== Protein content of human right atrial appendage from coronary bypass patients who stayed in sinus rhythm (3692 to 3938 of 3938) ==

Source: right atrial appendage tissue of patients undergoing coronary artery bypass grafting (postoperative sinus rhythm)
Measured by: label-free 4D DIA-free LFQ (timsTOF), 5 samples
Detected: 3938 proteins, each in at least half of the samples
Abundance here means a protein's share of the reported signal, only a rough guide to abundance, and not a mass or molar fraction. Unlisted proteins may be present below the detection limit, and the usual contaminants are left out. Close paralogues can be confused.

rank	gene_name	protein_name	abundance (ppm)
3692	CPSF1	Cleavage and polyadenylation specificity factor subunit 1	7.1
3693	PPM1G	Protein phosphatase 1G	7.1
3694	ALPL	Alkaline phosphatase, tissue-nonspecific isozyme	7
3695	LTBP3	Latent-transforming growth factor beta-binding protein 3	7
3696	ZFPL1	Zinc finger protein-like 1	7
3697	RABL6	Rab-like protein 6	7
3698	PDXDC1	Pyridoxal-dependent decarboxylase domain-containing protein 1	7
3699	KBTBD11	Kelch repeat and BTB domain-containing protein 11	6.9
3700	ZC3H15	Zinc finger CCCH domain-containing protein 15	6.9
3701	NUP188	Nucleoporin NUP188	6.9
3702	SEMA3C	Semaphorin-3C	6.9
3703	SMARCE1	SWI/SNF-related matrix-associated actin-dependent regulator of chromatin subfamily E member 1	6.9
3704	RNF14	E3 ubiquitin-protein ligase RNF14	6.9
3705	MIOS	GATOR2 complex protein MIOS	6.9
3706	TRAPPC5	Trafficking protein particle complex subunit 5	6.9
3707	GATC	Glutamyl-tRNA(Gln) amidotransferase subunit C, mitochondrial	6.8
3708	EDF1	Endothelial differentiation-related factor 1	6.8
3709	DDX18	ATP-dependent RNA helicase DDX18	6.8
3710	F13B	Coagulation factor XIII B chain	6.7
3711	NHP2	H/ACA ribonucleoprotein complex subunit 2	6.7
3712	CUL4B	Cullin-4B	6.7
3713	SLC35B2	Adenosine 3'-phospho 5'-phosphosulfate transporter 1	6.7
3714	MAP2K3	Dual specificity mitogen-activated protein kinase kinase 3	6.7
3715	IFT27	Intraflagellar transport protein 27 homolog	6.7
3716	TIMP2	Metalloproteinase inhibitor 2	6.7
3717	NAA25	N-alpha-acetyltransferase 25, NatB auxiliary subunit	6.7
3718	RNF123	E3 ubiquitin-protein ligase RNF123	6.6
3719	ARHGAP26	Rho GTPase-activating protein 26	6.6
3720	CNOT1	CCR4-NOT transcription complex subunit 1	6.6
3721	STAU2	Double-stranded RNA-binding protein Staufen homolog 2	6.6
3722	EIF4E2	Eukaryotic translation initiation factor 4E type 2	6.6
3723	PAFAH1B3	Platelet-activating factor acetylhydrolase IB subunit alpha1	6.6
3724	GSDMD	Gasdermin-D	6.5
3725	TP53I3	Quinone oxidoreductase PIG3	6.5
3726	TFCP2	Alpha-globin transcription factor CP2	6.5
3727	NFASC	Neurofascin	6.5
3728	TRAPPC11	Trafficking protein particle complex subunit 11	6.5
3729	BPGM	Bisphosphoglycerate mutase	6.5
3730	PRXL2B	Prostamide/prostaglandin F synthase	6.5
3731	TRAPPC9	Trafficking protein particle complex subunit 9	6.5
3732	POLR2C	DNA-directed RNA polymerase II subunit RPB3	6.4
3733	FOXRED1	FAD-dependent oxidoreductase domain-containing protein 1	6.4
3734	CD82	CD82 antigen	6.4
3735	GBA2	Non-lysosomal glucosylceramidase	6.4
3736	ADAMTSL2	ADAMTS-like protein 2	6.4
3737	GGPS1	Geranylgeranyl pyrophosphate synthase	6.4
3738	COG4	Conserved oligomeric Golgi complex subunit 4	6.4
3739	RASA1	Ras GTPase-activating protein 1	6.4
3740	SGSH	N-sulphoglucosamine sulphohydrolase	6.4
3741	MAN1A1	Mannosyl-oligosaccharide 1,2-alpha-mannosidase IA	6.3
3742	ITSN2	Intersectin-2	6.3
3743	WDR26	WD repeat-containing protein 26	6.3
3744	FAM50A	Protein FAM50A	6.3
3745	HMBS	Porphobilinogen deaminase	6.3
3746	EML3	Echinoderm microtubule-associated protein-like 3	6.3
3747	NUB1	NEDD8 ultimate buster 1	6.3
3748	FIBP	Acidic fibroblast growth factor intracellular-binding protein	6.2
3749	SHC1	SHC-transforming protein 1	6.2
3750	TMTC3	Protein O-mannosyl-transferase TMTC3	6.2
3751	VPS33B	Vacuolar protein sorting-associated protein 33B	6.2
3752	GPC4	Glypican-4	6.2
3753	GUCY1A1	Guanylate cyclase soluble subunit alpha-1	6.2
3754	HSPA13	Heat shock 70 kDa protein 13	6.1
3755	TMEM38A	Trimeric intracellular cation channel type A	6.1
3756	MTFMT	Methionyl-tRNA formyltransferase, mitochondrial	6
3757	BPNT2	Golgi-resident adenosine 3',5'-bisphosphate 3'-phosphatase	6
3758	CHERP	Calcium homeostasis endoplasmic reticulum protein	6
3759	ADCK1	AarF domain-containing protein kinase 1	6
3760	RETSAT	All-trans-retinol 13,14-reductase	6
3761	LMTK2	Serine/threonine-protein kinase LMTK2	6
3762	PLRG1	Pleiotropic regulator 1	5.9
3763	SLC9A9	Sodium/hydrogen exchanger 9	5.9
3764	MTA2	Metastasis-associated protein MTA2	5.9
3765	ZNF326	DBIRD complex subunit ZNF326	5.9
3766	AARS2	Alanine--tRNA ligase, mitochondrial	5.9
3767	LRRC14B	Leucine-rich repeat-containing protein 14B	5.9
3768	PLXND1	Plexin-D1	5.9
3769	POGLUT1	Protein O-glucosyltransferase 1	5.9
3770	LPAR1	Lysophosphatidic acid receptor 1	5.9
3771	SEC16A	Protein transport protein Sec16A	5.8
3772	CCDC8	Coiled-coil domain-containing protein 8	5.7
3773	CARMIL1	F-actin-uncapping protein LRRC16A	5.7
3774	RHBDD1	Rhomboid-related protein 4	5.7
3775	ROR2	Tyrosine-protein kinase transmembrane receptor ROR2	5.7
3776	SNX4	Sorting nexin-4	5.7
3777	MTA1	Metastasis-associated protein MTA1	5.7
3778	SMOC1	SPARC-related modular calcium-binding protein 1	5.6
3779	RRAGD	Ras-related GTP-binding protein D	5.6
3780	ABCD1	ATP-binding cassette sub-family D member 1	5.6
3781	TIMP1	Metalloproteinase inhibitor 1	5.6
3782	MRPL2	Large ribosomal subunit protein uL2m	5.6
3783	SCO2	Protein SCO2 homolog, mitochondrial	5.6
3784	ACOT8	Acyl-coenzyme A thioesterase 8	5.6
3785	RECK	Reversion-inducing cysteine-rich protein with Kazal motifs	5.5
3786	REEP1	Receptor expression-enhancing protein 1	5.5
3787	SF3A2	Splicing factor 3A subunit 2	5.5
3788	ITGA3	Integrin alpha-3	5.5
3789	RETREG3	Reticulophagy regulator 3	5.5
3790	NUP37	Nucleoporin Nup37	5.5
3791	ANGEL1	Protein angel homolog 1	5.4
3792	NGLY1	Peptide-N(4)-(N-acetyl-beta-glucosaminyl)asparagine amidase	5.4
3793	LETMD1	LETM1 domain-containing protein 1	5.4
3794	GTPBP10	GTP-binding protein 10	5.4
3795	LDLR	Low-density lipoprotein receptor	5.3
3796	GMPR	GMP reductase 1	5.3
3797	DCAF11	DDB1- and CUL4-associated factor 11	5.3
3798	LPIN1	Phosphatidate phosphatase LPIN1	5.3
3799	PPIH	Peptidyl-prolyl cis-trans isomerase H	5.2
3800	SYN1	Synapsin-1	5.2
3801	IGKV1-27	Immunoglobulin kappa variable 1-27	5.2
3802	ALDH1L1	Cytosolic 10-formyltetrahydrofolate dehydrogenase	5.2
3803	SEMA3B	Semaphorin-3B	5.2
3804	RARS2	Probable arginine--tRNA ligase, mitochondrial	5.1
3805	RAB3D	Ras-related protein Rab-3D	5.1
3806	PARP4	Protein mono-ADP-ribosyltransferase PARP4	5.1
3807	MRPL30	Large ribosomal subunit protein uL30m	5.1
3808	MTM1	Myotubularin	5.1
3809	MYBBP1A	Myb-binding protein 1A	5
3810	GASK1B	Golgi-associated kinase 1B	5
3811	NAAA	N-acylethanolamine-hydrolyzing acid amidase	5
3812	TPMT	Thiopurine S-methyltransferase	5
3813	PGAP1	GPI inositol-deacylase	5
3814	CSTF3	Cleavage stimulation factor subunit 3	5
3815	WNK2	Serine/threonine-protein kinase WNK2	5
3816	OSGEPL1	tRNA N6-adenosine threonylcarbamoyltransferase, mitochondrial	4.9
3817	CPSF3	Cleavage and polyadenylation specificity factor subunit 3	4.9
3818	ARHGEF2	Rho guanine nucleotide exchange factor 2	4.9
3819	SMCHD1	Structural maintenance of chromosomes flexible hinge domain-containing protein 1	4.9
3820	NAGLU	Alpha-N-acetylglucosaminidase	4.9
3821	ARID1B/ARID1A	AT-rich interactive domain-containing protein 1B	4.9
3822	LGALSL	Galectin-related protein	4.8
3823	RCC1	Regulator of chromosome condensation	4.8
3824	MGAT1	Alpha-1,3-mannosyl-glycoprotein 2-beta-N-acetylglucosaminyltransferase	4.8
3825	SCN5A	Sodium channel protein type 5 subunit alpha	4.8
3826	RNF31	E3 ubiquitin-protein ligase RNF31	4.8
3827	RPL38	Large ribosomal subunit protein eL38	4.8
3828	FCGBP	IgGFc-binding protein	4.7
3829	SHMT1	Serine hydroxymethyltransferase, cytosolic	4.7
3830	COG7	Conserved oligomeric Golgi complex subunit 7	4.7
3831	PPP1R14B	Protein phosphatase 1 regulatory subunit 14B	4.7
3832	TMEM201	Transmembrane protein 201	4.7
3833	ELAC2	Zinc phosphodiesterase ELAC protein 2	4.7
3834	SLC25A21	Mitochondrial 2-oxodicarboxylate carrier	4.6
3835	RCC1L	RCC1-like G exchanging factor-like protein	4.6
3836	CSNK1D	Casein kinase I isoform delta	4.6
3837	BASP1	Brain acid soluble protein 1	4.6
3838	OSBPL8	Oxysterol-binding protein-related protein 8	4.6
3839	OGFOD3	2-oxoglutarate and iron-dependent oxygenase domain-containing protein 3	4.5
3840	PPL	Periplakin	4.5
3841	SCYL1	N-terminal kinase-like protein	4.5
3842	DDX60	Probable ATP-dependent RNA helicase DDX60	4.5
3843	DDX23	Probable ATP-dependent RNA helicase DDX23	4.5
3844	TACC1	Transforming acidic coiled-coil-containing protein 1	4.5
3845	ALKBH5	RNA demethylase ALKBH5	4.5
3846	CORO7	Coronin-7	4.5
3847	PIK3R4	Phosphoinositide 3-kinase regulatory subunit 4	4.4
3848	XPO4	Exportin-4	4.4
3849	ADCK5	Uncharacterized aarF domain-containing protein kinase 5	4.4
3850	CASP1	Caspase-1	4.4
3851	ARL5A	ADP-ribosylation factor-like protein 5A	4.3
3852	QRICH1	Transcriptional regulator QRICH1	4.3
3853	ACAD10	Acyl-CoA dehydrogenase family member 10	4.3
3854	MRPL43	Large ribosomal subunit protein mL43	4.3
3855	TFB2M	Dimethyladenosine transferase 2, mitochondrial	4.3
3856	SLC39A7	Zinc transporter SLC39A7	4.3
3857	ENTPD2	Ectonucleoside triphosphate diphosphohydrolase 2	4.3
3858	KIAA1217	Sickle tail protein homolog	4.3
3859	RMC1	Regulator of MON1-CCZ1 complex	4.3
3860	PCK2	Phosphoenolpyruvate carboxykinase [GTP], mitochondrial	4.2
3861	RNF214	RING finger protein 214	4.1
3862	CLIC6	Chloride intracellular channel protein 6	4.1
3863	POLR2I	DNA-directed RNA polymerase II subunit RPB9	4.1
3864	CPNE8	Copine-8	4.1
3865	ATXN2L	Ataxin-2-like protein	4.1
3866	SMAP	Small acidic protein	4.1
3867	GNPAT	Dihydroxyacetone phosphate acyltransferase	4.1
3868	CYBC1	Cytochrome b-245 chaperone 1	4.1
3869	IL6ST	Interleukin-6 receptor subunit beta	4
3870	EXOSC4	Exosome complex component RRP41	4
3871	SASH1/SAMSN1	SAM and SH3 domain-containing protein 1	4
3872	WNT9B	Protein Wnt-9b	4
3873	RNASET2	Ribonuclease T2	4
3874	TRIM21	E3 ubiquitin-protein ligase TRIM21	4
3875	GOLGA5	Golgin subfamily A member 5	3.9
3876	SAT2	Thialysine N-epsilon-acetyltransferase	3.9
3877	AGPAT5	1-acyl-sn-glycerol-3-phosphate acyltransferase epsilon	3.9
3878	NUMBL	Numb-like protein	3.9
3879	STAT2	Signal transducer and activator of transcription 2	3.8
3880	ANKRD44	Serine/threonine-protein phosphatase 6 regulatory ankyrin repeat subunit B	3.8
3881	SLC4A4	Electrogenic sodium bicarbonate cotransporter 1	3.8
3882	EIF2B2	Translation initiation factor eIF2B subunit beta	3.8
3883	DLG1/DLG2	Disks large homolog 1	3.8
3884	MOCS3	Adenylyltransferase and sulfurtransferase MOCS3	3.8
3885	DDHD2	Triacylglycerol hydrolase DDHD2	3.7
3886	ADA2	Adenosine deaminase 2	3.7
3887	OAF	Out at first protein homolog	3.7
3888	HLA-F	HLA class I histocompatibility antigen, alpha chain F	3.7
3889	PHIP	PH-interacting protein	3.7
3890	SGPL1	Sphingosine-1-phosphate lyase 1	3.6
3891	ITPRIP	Inositol 1,4,5-trisphosphate receptor-interacting protein	3.6
3892	XAB2	Pre-mRNA-splicing factor SYF1	3.5
3893	CAB39L	Calcium-binding protein 39-like	3.5
3894	ASCC3	Activating signal cointegrator 1 complex subunit 3	3.5
3895	IPO11	Importin-11	3.4
3896	GRK2	Beta-adrenergic receptor kinase 1	3.4
3897	UBAP2L	Ubiquitin-associated protein 2-like	3.4
3898	PLCB1	1-phosphatidylinositol 4,5-bisphosphate phosphodiesterase beta-1	3.4
3899	ATL1	Atlastin-1	3.4
3900	OSBPL11/OSBPL10	Oxysterol-binding protein-related protein 11	3.4
3901	CMTR1	Cap-specific mRNA (nucleoside-2'-O-)-methyltransferase 1	3.4
3902	MON2	Protein MON2 homolog	3.4
3903	GUCY1B1	Guanylate cyclase soluble subunit beta-1	3.3
3904	RILP	Rab-interacting lysosomal protein	3.2
3905	CLASP2	CLIP-associating protein 2	3.2
3906	PTPRG	Receptor-type tyrosine-protein phosphatase gamma	3.2
3907	ALOX5	Polyunsaturated fatty acid 5-lipoxygenase	3.1
3908	ICMT	Protein-S-isoprenylcysteine O-methyltransferase	3.1
3909	GIMAP8	GTPase IMAP family member 8	3.1
3910	BAZ1B	Tyrosine-protein kinase BAZ1B	3
3911	IGF2BP2	Insulin-like growth factor 2 mRNA-binding protein 2	3
3912	PPP2R2D	Serine/threonine-protein phosphatase 2A 55 kDa regulatory subunit B delta isoform	3
3913	NRDC	Nardilysin	3
3914	SAMD4A	Protein Smaug homolog 1	2.9
3915	TNNI3K	Serine/threonine-protein kinase TNNI3K	2.9
3916	RGL2	Ral guanine nucleotide dissociation stimulator-like 2	2.8
3917	VEGFB	Vascular endothelial growth factor B	2.7
3918	STAT4	Signal transducer and activator of transcription 4	2.7
3919	RABL3	Rab-like protein 3	2.7
3920	GALC	Galactocerebrosidase	2.7
3921	RFC3	Replication factor C subunit 3	2.6
3922	MVK	Mevalonate kinase	2.5
3923	PLCG1	1-phosphatidylinositol 4,5-bisphosphate phosphodiesterase gamma-1	2.5
3924	TMEM68	DGAT1/2-independent enzyme synthesizing storage lipids	2.5
3925	ST3GAL1	CMP-N-acetylneuraminate-beta-galactosamide-alpha-2,3-sialyltransferase 1	2.5
3926	GPAA1	GPI-anchor transamidase component GPAA1	2.5
3927	HMCN2	Hemicentin-2	2.4
3928	CYP7B1	Cytochrome P450 7B1	2.4
3929	ANAPC7	Anaphase-promoting complex subunit 7	2.1
3930	PPP3CC	Serine/threonine-protein phosphatase 2B catalytic subunit gamma isoform	2
3931	FNDC3A	Fibronectin type-III domain-containing protein 3A	2
3932	DOCK2	Dedicator of cytokinesis protein 2	2
3933	VPS41	Vacuolar protein sorting-associated protein 41 homolog	1.9
3934	RPS29	Small ribosomal subunit protein uS14	1.7
3935	LIPE	Hormone-sensitive lipase	1.6
3936	P3H1	Prolyl 3-hydroxylase 1	1.5
3937	ATRX	Transcriptional regulator ATRX	1.4
3938	SLC25A35	Solute carrier family 25 member 35	1.4